## Protein content of wild-type mouse hippocampus (rows 1–246 of 3943)

Hippocampi from wild-type mice were measured by label-free data-independent acquisition mass spectrometry. They serve as controls for mice lacking Tau (Mapt), a microtubule-associated protein that is abundant in neuronal axons. The study behind them asks how Tau normally influences mitochondrial function, fusion and quality control in neurons.

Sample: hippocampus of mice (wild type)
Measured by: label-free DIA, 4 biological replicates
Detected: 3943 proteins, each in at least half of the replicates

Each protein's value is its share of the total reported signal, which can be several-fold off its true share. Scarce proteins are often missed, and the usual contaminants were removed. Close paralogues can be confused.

Gapdh (Glyceraldehyde-3-phosphate dehydrogenase) [P16858]  36000 ppm
Actb (Actin, cytoplasmic 1) [P60710]  21000 ppm
Tuba4a (Tubulin alpha-4A chain) [P68368]  21000 ppm
Aldoa (Fructose-bisphosphate aldolase A) [P05064]  19000 ppm
Ywhaz (14-3-3 protein zeta/delta) [P63101]  17000 ppm
Aldoc (Fructose-bisphosphate aldolase C) [P05063]  16000 ppm
Mdh1 (Malate dehydrogenase, cytoplasmic) [P14152]  16000 ppm
Tpi1 (Triosephosphate isomerase) [P17751]  14000 ppm
Eno1 (Alpha-enolase) [P17182]  13000 ppm
Tubb3 (Tubulin beta-3 chain) [Q9ERD7]  13000 ppm
Cfl1 (Cofilin-1) [P18760]  12000 ppm
Pkm (Pyruvate kinase PKM) [P52480]  12000 ppm
Dpysl2 (Dihydropyrimidinase-related protein 2) [O08553]  11000 ppm
Tubb4a (Tubulin beta-4A chain) [Q9D6F9]  11000 ppm
Tubb5 (Tubulin beta-5 chain) [P99024]  10000 ppm
Ppia (Peptidyl-prolyl cis-trans isomerase A) [P17742]  10000 ppm
Ywhag (14-3-3 protein gamma) [P61982]  9900 ppm
Ckb (Creatine kinase B-type) [Q04447]  8500 ppm
Snca (Alpha-synuclein) [O55042]  7900 ppm
Eno2 (Gamma-enolase) [P17183]  7500 ppm
Mdh2 (Malate dehydrogenase, mitochondrial) [P08249]  7500 ppm
Tuba1a (Tubulin alpha-1A chain) [P68369]  7400 ppm
Cycs (Cytochrome c, somatic) [P62897]  7100 ppm
Ldhb (L-lactate dehydrogenase B chain) [P16125]  7000 ppm
Glul (Glutamine synthetase) [P15105]  6900 ppm
Mbp (Myelin basic protein) [P04370]  6600 ppm
Syn1 (Synapsin-1) [O88935]  6400 ppm
Pgam1 (Phosphoglycerate mutase 1) [Q9DBJ1]  6400 ppm
Tubb2a (Tubulin beta-2A chain) [Q7TMM9]  6000 ppm
Pgk1 (Phosphoglycerate kinase 1) [P09411]  6000 ppm
Gpi (Glucose-6-phosphate isomerase) [P06745]  5800 ppm
Hspa8 (Heat shock cognate 71 kDa protein) [P63017]  5400 ppm
Tubb6 (Tubulin beta-6 chain) [Q922F4]  5200 ppm
Ywhah (14-3-3 protein eta) [P68510]  5000 ppm
Eef1a1 (Elongation factor 1-alpha 1) [P10126]  4900 ppm
Tubb4b (Tubulin beta-4B chain) [P68372]  4800 ppm
Ywhab (14-3-3 protein beta/alpha) [Q9CQV8]  4700 ppm
Mapt (Microtubule-associated protein tau) [P10637]  4600 ppm
Camk2a (Calcium/calmodulin-dependent protein kinase type II subunit alpha) [P11798]  4500 ppm
Tppp (Tubulin polymerization-promoting protein) [Q7TQD2]  4500 ppm
Ldha (L-lactate dehydrogenase A chain) [P06151]  4500 ppm
Eef1a2 (Elongation factor 1-alpha 2) [P62631]  4400 ppm
Gstm5 (Glutathione S-transferase Mu 5) [P48774]  4400 ppm
Hsp90ab1 (Heat shock protein HSP 90-beta) [P11499]  4200 ppm
Pfn2 (Profilin-2) [Q9JJV2]  4000 ppm
Dnm1 (Dynamin-1) [P39053]  3700 ppm
Pebp1 (Phosphatidylethanolamine-binding protein 1) [P70296]  3700 ppm
Got1 (Aspartate aminotransferase, cytoplasmic) [P05201]  3700 ppm
Nme1 (Nucleoside diphosphate kinase A) [P15532]  3600 ppm
Syn2 (Synapsin-2) [Q64332]  3600 ppm
Got2 (Aspartate aminotransferase, mitochondrial) [P05202]  3500 ppm
Ca2 (Carbonic anhydrase 2) [P00920]  3100 ppm
Arhgdia (Rho GDP-dissociation inhibitor 1) [Q99PT1]  3100 ppm
Stxbp1 (Syntaxin-binding protein 1) [O08599]  3000 ppm
Aco2 (Aconitate hydratase, mitochondrial) [Q99KI0]  3000 ppm
Gdi2 (Rab GDP dissociation inhibitor beta) [Q61598]  3000 ppm
Pacsin1 (Protein kinase C and casein kinase substrate in neurons protein 1) [Q61644]  2800 ppm
Sh3gl2 (Endophilin-A1) [Q62420]  2800 ppm
Gdi1 (Rab GDP dissociation inhibitor alpha) [P50396]  2700 ppm
Fkbp1a (Peptidyl-prolyl cis-trans isomerase FKBP1A) [P26883]  2600 ppm
Map2k1 (Dual specificity mitogen-activated protein kinase kinase 1) [P31938]  2600 ppm
Prdx1 (Peroxiredoxin-1) [P35700]  2600 ppm
Prdx2 (Peroxiredoxin-2) [Q61171]  2500 ppm
Atp1b1 (Sodium/potassium-transporting ATPase subunit beta-1) [P14094]  2500 ppm
Cap1 (Adenylyl cyclase-associated protein 1) [P40124]  2500 ppm
Ppp3ca (Protein phosphatase 3 catalytic subunit alpha) [P63328]  2400 ppm
Nme2 (Nucleoside diphosphate kinase B) [Q01768]  2400 ppm
Thy1 (Thy-1 membrane glycoprotein) [P01831]  2400 ppm
Sncg (Gamma-synuclein) [Q9Z0F7]  2300 ppm
Tkt (Transketolase) [P40142]  2300 ppm
Atp1a3 (Sodium/potassium-transporting ATPase subunit alpha-3) [Q6PIC6]  2200 ppm
Gstm1 (Glutathione S-transferase Mu 1) [P10649]  2200 ppm
Sod1 (Superoxide dismutase [Cu-Zn]) [P08228]  2200 ppm
Hmgb1 (High mobility group protein B1) [P63158]  2200 ppm
Ppp2r1a (Serine/threonine-protein phosphatase 2A 65 kDa regulatory subunit A alpha isoform) [Q76MZ3]  2200 ppm
Hsp90aa1 (Heat shock protein HSP 90-alpha) [P07901]  2100 ppm
Atp6v1a (V-type proton ATPase catalytic subunit A) [P50516]  2100 ppm
Uchl1 (Ubiquitin carboxyl-terminal hydrolase isozyme L1) [Q9R0P9]  2100 ppm
Syn3 (Synapsin-3) [Q8JZP2]  2100 ppm
Qdpr (Dihydropteridine reductase) [Q8BVI4]  2100 ppm
Sncb (Beta-synuclein) [Q91ZZ3]  2000 ppm
Gstp1 (Glutathione S-transferase P 1) [P19157]  2000 ppm
Ywhae (14-3-3 protein epsilon) [P62259]  2000 ppm
Map2 (Microtubule-associated protein 2) [P20357]  2000 ppm
Nsf (Vesicle-fusing ATPase) [P46460]  1900 ppm
Bcas1 (Breast carcinoma-amplified sequence 1 homolog) [Q80YN3]  1900 ppm
Stx1b (Syntaxin-1B) [P61264]  1900 ppm
Cs (Citrate synthase, mitochondrial) [Q9CZU6]  1800 ppm
Cnp (2',3'-cyclic-nucleotide 3'-phosphodiesterase) [P16330]  1800 ppm
Hspe1 (10 kDa heat shock protein, mitochondrial) [Q64433]  1800 ppm
Rtn1 (Reticulon-1) [Q8K0T0]  1800 ppm
Prdx5 (Peroxiredoxin-5, mitochondrial) [P99029]  1800 ppm
Cltc (Clathrin heavy chain 1) [Q68FD5]  1800 ppm
Rps27a (Ubiquitin-ribosomal protein eS31 fusion protein) [P62983]  1800 ppm
Rab3a (Ras-related protein Rab-3A) [P63011]  1700 ppm
Pfn1 (Profilin-1) [P62962]  1700 ppm
Coro1a (Coronin-1A) [O89053]  1700 ppm
Ap2b1 (AP-2 complex subunit beta) [Q9DBG3]  1700 ppm
Atp6v1b2 (V-type proton ATPase subunit B, brain isoform) [P62814]  1600 ppm
Sod2 (Superoxide dismutase [Mn], mitochondrial) [P09671]  1600 ppm
Crmp1 (Dihydropyrimidinase-related protein 1) [P97427]  1600 ppm
Ppp2ca (Serine/threonine-protein phosphatase 2A catalytic subunit alpha isoform) [P63330]  1600 ppm
Vps35 (Vacuolar protein sorting-associated protein 35) [Q9EQH3]  1500 ppm
Prkcb (Protein kinase C beta type) [P68404]  1500 ppm
Septin11 (Septin-11) [Q8C1B7]  1500 ppm
Crym (Ketimine reductase mu-crystallin) [O54983]  1500 ppm
Cotl1 (Coactosin-like protein) [Q9CQI6]  1500 ppm
Atp5if1 (ATPase inhibitor, mitochondrial) [O35143]  1500 ppm
Amph (Amphiphysin) [Q7TQF7]  1400 ppm
Ncdn (Neurochondrin) [Q9Z0E0]  1400 ppm
Syp (Synaptophysin) [Q62277]  1400 ppm
Camk2b (Calcium/calmodulin-dependent protein kinase type II subunit beta) [P28652]  1400 ppm
Park7 (Parkinson disease protein 7 homolog) [Q99LX0]  1400 ppm
Uba1 (Ubiquitin-like modifier-activating enzyme 1) [Q02053]  1400 ppm
Septin5 (Septin-5) [Q9Z2Q6]  1400 ppm
Map6 (Microtubule-associated protein 6) [Q7TSJ2]  1400 ppm
Cbr1 (Carbonyl reductase [NADPH] 1) [P48758]  1300 ppm
Hspa5 (Endoplasmic reticulum chaperone BiP) [P20029]  1300 ppm
Akr1a1 (Aldo-keto reductase family 1 member A1) [Q9JII6]  1300 ppm
Ywhaq (14-3-3 protein theta) [P68254]  1300 ppm
Slc17a7 (Vesicular glutamate transporter 1) [Q3TXX4]  1300 ppm
Atp6v1e1 (V-type proton ATPase subunit E 1) [P50518]  1300 ppm
Acot7 (Cytosolic acyl coenzyme A thioester hydrolase) [Q91V12]  1300 ppm
Cyria (CYFIP-related Rac1 interactor A) [Q8BHZ0]  1200 ppm
Sptan1 (Spectrin alpha chain, non-erythrocytic 1) [P16546]  1200 ppm
Hspa9 (Stress-70 protein, mitochondrial) [P38647]  1200 ppm
Rac1 (Ras-related C3 botulinum toxin substrate 1) [P63001]  1200 ppm
Hspa4 (Heat shock 70 kDa protein 4) [Q61316]  1200 ppm
Cdc42 (Cell division control protein 42 homolog) [P60766]  1200 ppm
Arf2 (ADP-ribosylation factor 2) [Q8BSL7]  1100 ppm
Septin7 (Septin-7) [O55131]  1100 ppm
Idh3a (Isocitrate dehydrogenase [NAD] subunit alpha, mitochondrial) [Q9D6R2]  1100 ppm
Vcp (Transitional endoplasmic reticulum ATPase) [Q01853]  1100 ppm
Hspd1 (60 kDa heat shock protein, mitochondrial) [P63038]  1100 ppm
Stip1 (Stress-induced-phosphoprotein 1) [Q60864]  1100 ppm
Syt1 (Synaptotagmin-1) [P46096]  1100 ppm
Fabp5 (Fatty acid-binding protein 5) [Q05816]  1100 ppm
Glo1 (Lactoylglutathione lyase) [Q9CPU0]  1000 ppm
Ube2l3 (Ubiquitin-conjugating enzyme E2 L3) [P68037]  1000 ppm
Bin1 (Myc box-dependent-interacting protein 1) [O08539]  1000 ppm
Ddah1 (N(G),N(G)-dimethylarginine dimethylaminohydrolase 1) [Q9CWS0]  1000 ppm
Ran (GTP-binding nuclear protein Ran) [P62827]  1000 ppm
Phyhipl (Phytanoyl-CoA hydroxylase-interacting protein-like) [Q8BGT8]  1000 ppm
Rtn3 (Reticulon-3) [Q9ES97]  1000 ppm
Pfkp (ATP-dependent 6-phosphofructokinase, platelet type) [Q9WUA3]  1000 ppm
Suclg1 (Succinate--CoA ligase [ADP/GDP-forming] subunit alpha, mitochondrial) [Q9WUM5]  1000 ppm
Pfkm (ATP-dependent 6-phosphofructokinase, muscle type) [P47857]  1000 ppm
Plp1 (Myelin proteolipid protein) [P60202]  1000 ppm
Prdx6 (Peroxiredoxin-6) [O08709]  1000 ppm
Actr3 (Actin-related protein 3) [Q99JY9]  990 ppm
Akr1b1 (Aldo-keto reductase family 1 member B1) [P45376]  990 ppm
Phyhip (Phytanoyl-CoA hydroxylase-interacting protein) [Q8K0S0]  990 ppm
Eef2 (Elongation factor 2) [P58252]  980 ppm
Map1b (Microtubule-associated protein 1B) [P14873]  970 ppm
Dstn (Destrin) [Q9R0P5]  970 ppm
Prkcg (Protein kinase C gamma type) [P63318]  970 ppm
Abat (4-aminobutyrate aminotransferase, mitochondrial) [P61922]  960 ppm
Atp6v1g2 (V-type proton ATPase subunit G 2) [Q9WTT4]  960 ppm
Pea15 (Astrocytic phosphoprotein PEA-15) [Q62048]  960 ppm
Atp6v1h (V-type proton ATPase subunit H) [Q8BVE3]  950 ppm
Rida (2-iminobutanoate/2-iminopropanoate deaminase) [P52760]  950 ppm
Sh3bgrl3 (SH3 domain-binding glutamic acid-rich-like protein 3) [Q91VW3]  940 ppm
Fh (Fumarate hydratase, mitochondrial) [P97807]  940 ppm
Rab10 (Ras-related protein Rab-10) [P61027]  920 ppm
Osbpl1a (Oxysterol-binding protein-related protein 1) [Q91XL9]  910 ppm
Actr2 (Actin-related protein 2) [P61161]  900 ppm
Cap2 (Adenylyl cyclase-associated protein 2) [Q9CYT6]  900 ppm
Sucla2 (Succinate--CoA ligase [ADP-forming] subunit beta, mitochondrial) [Q9Z2I9]  890 ppm
Tagln3 (Transgelin-3) [Q9R1Q8]  890 ppm
Pdxk (Pyridoxal kinase) [Q8K183]  880 ppm
Ak1 (Adenylate kinase isoenzyme 1) [Q9R0Y5]  880 ppm
Ckmt1 (Creatine kinase U-type, mitochondrial) [P30275]  860 ppm
Map1a (Microtubule-associated protein 1A) [Q9QYR6]  860 ppm
Hdac6 (Protein deacetylase HDAC6) [Q9Z2V5]  840 ppm
Gda (Guanine deaminase) [Q9R111]  830 ppm
Septin3 (Neuronal-specific septin-3) [Q9Z1S5]  830 ppm
Atp6v1c1 (V-type proton ATPase subunit C 1) [Q9Z1G3]  830 ppm
Glud1 (Glutamate dehydrogenase 1, mitochondrial) [P26443]  820 ppm
Pygb (Glycogen phosphorylase, brain form) [Q8CI94]  820 ppm
Eif5a (Eukaryotic translation initiation factor 5A-1) [P63242]  820 ppm
Synj1 (Synaptojanin-1) [Q8CHC4]  810 ppm
Flad1 (FAD synthase) [Q8R123]  800 ppm
Csrp1 (Cysteine and glycine-rich protein 1) [P97315]  790 ppm
Fabp3 (Fatty acid-binding protein, heart) [P11404]  790 ppm
Anp32a (Acidic leucine-rich nuclear phosphoprotein 32 family member A) [O35381]  790 ppm
Acat1 (Acetyl-CoA acetyltransferase, mitochondrial) [Q8QZT1]  780 ppm
Phgdh (D-3-phosphoglycerate dehydrogenase) [Q61753]  780 ppm
Arpc2 (Actin-related protein 2/3 complex subunit 2) [Q9CVB6]  780 ppm
Cand1 (Cullin-associated NEDD8-dissociated protein 1) [Q6ZQ38]  770 ppm
Pitpna (Phosphatidylinositol transfer protein alpha isoform) [P53810]  770 ppm
Eif4a2 (Eukaryotic initiation factor 4A-II) [P10630]  770 ppm
Arpc3 (Actin-related protein 2/3 complex subunit 3) [Q9JM76]  760 ppm
Idh3b (Isocitrate dehydrogenase) [Q91VA7]  750 ppm
Slc25a5 (ADP/ATP translocase 2) [P51881]  730 ppm
Astn1 (Astrotactin-1) [Q61137]  730 ppm
Wdr1 (WD repeat-containing protein 1) [O88342]  730 ppm
Pak2 (Serine/threonine-protein kinase PAK 2) [Q8CIN4]  730 ppm
Crip2 (Cysteine-rich protein 2) [Q9DCT8]  730 ppm
Ppp2cb (Serine/threonine-protein phosphatase 2A catalytic subunit beta isoform) [P62715]  720 ppm
Pura (Transcriptional activator protein Pur-alpha) [P42669]  720 ppm
Hspa12a (Heat shock 70 kDa protein 12A) [Q8K0U4]  720 ppm
Nrgn (Neurogranin) [P60761]  690 ppm
Hsph1 (Heat shock protein 105 kDa) [Q61699]  690 ppm
Oxct1 (Succinyl-CoA:3-ketoacid coenzyme A transferase 1, mitochondrial) [Q9D0K2]  680 ppm
Cttn (Src substrate cortactin) [Q60598]  680 ppm
Snap91 (Clathrin coat assembly protein AP180) [Q61548]  680 ppm
Acot13 (Acyl-coenzyme A thioesterase 13) [Q9CQR4]  680 ppm
Septin6 (Septin-6) [Q9R1T4]  680 ppm
Gpm6a (Neuronal membrane glycoprotein M6-a) [P35802]  670 ppm
Ap2m1 (AP-2 complex subunit mu) [P84091]  670 ppm
Rab1a (Ras-related protein Rab-1A) [P62821]  670 ppm
Mapre3 (Microtubule-associated protein RP/EB family member 3) [Q6PER3]  670 ppm
Mapk1 (Mitogen-activated protein kinase 1) [P63085]  660 ppm
Taldo1 (Transaldolase) [Q93092]  660 ppm
Rab6a (Ras-related protein Rab-6A) [P35279]  660 ppm
Gpd1l (Glycerol-3-phosphate dehydrogenase 1-like protein) [Q3ULJ0]  660 ppm
Sptbn1 (Spectrin beta chain, non-erythrocytic 1) [Q62261]  650 ppm
Bpnt1 (3'(2'),5'-bisphosphate nucleotidase 1) [Q9Z0S1]  650 ppm
Set (Protein SET) [Q9EQU5]  650 ppm
Cfl2 (Cofilin-2) [P45591]  640 ppm
Ppid (Peptidyl-prolyl cis-trans isomerase D) [Q9CR16]  640 ppm
Hagh (Hydroxyacylglutathione hydrolase, mitochondrial) [Q99KB8]  640 ppm
Ptges3 (Prostaglandin E synthase 3) [Q9R0Q7]  630 ppm
Acly (ATP-citrate synthase) [Q91V92]  630 ppm
Add1 (Alpha-adducin) [Q9QYC0]  620 ppm
Cadps (Calcium-dependent secretion activator 1) [Q80TJ1]  620 ppm
Hspa4l (Heat shock 70 kDa protein 4L) [P48722]  620 ppm
Tceal5 (Transcription elongation factor A protein-like 5) [Q8CCT4]  610 ppm
Ppp1cb (Serine/threonine-protein phosphatase PP1-beta catalytic subunit) [P62141]  610 ppm
Ahcyl1 (S-adenosylhomocysteine hydrolase-like protein 1) [Q80SW1]  610 ppm
Plcb1 (1-phosphatidylinositol 4,5-bisphosphate phosphodiesterase beta-1) [Q9Z1B3]  610 ppm
Hnrnpk (Heterogeneous nuclear ribonucleoprotein K) [P61979]  610 ppm
Hnrnpa2b1 (Heterogeneous nuclear ribonucleoproteins A2/B1) [O88569]  600 ppm
Tppp3 (Tubulin polymerization-promoting protein family member 3) [Q9CRB6]  600 ppm
Arpc4 (Actin-related protein 2/3 complex subunit 4) [P59999]  600 ppm
Atp5f1a (ATP synthase F(1) complex subunit alpha, mitochondrial) [Q03265]  600 ppm
Ptprz1 (Receptor-type tyrosine-protein phosphatase zeta) [B9EKR1]  590 ppm
Hsp90b1 (Endoplasmin) [P08113]  590 ppm
Cbr3 (Carbonyl reductase [NADPH] 3) [Q8K354]  590 ppm
Camkv (CaM kinase-like vesicle-associated protein) [Q3UHL1]  580 ppm
Prkacb (cAMP-dependent protein kinase catalytic subunit beta) [P68181]  580 ppm
Fscn1 (Fascin) [Q61553]  580 ppm
Ndrg2 (Protein NDRG2) [Q9QYG0]  570 ppm
Cct8 (T-complex protein 1 subunit theta) [P42932]  570 ppm
Napb (Beta-soluble NSF attachment protein) [P28663]  570 ppm
Srp54 (Signal recognition particle subunit SRP54) [P14576]  570 ppm

The most abundant proteins are glycolytic enzymes (Gapdh, Aldoa, Tpi1, Eno1, Pkm), tubulins, actin and 14-3-3 proteins, typical of brain tissue. Neuronal proteins such as Snca, Syn1, Camk2a, Eno2 and Tau itself sit alongside the astrocytic Glul and the myelin protein Mbp, so several brain cell types contribute. Values are shares of total measured protein intensity, not absolute amounts.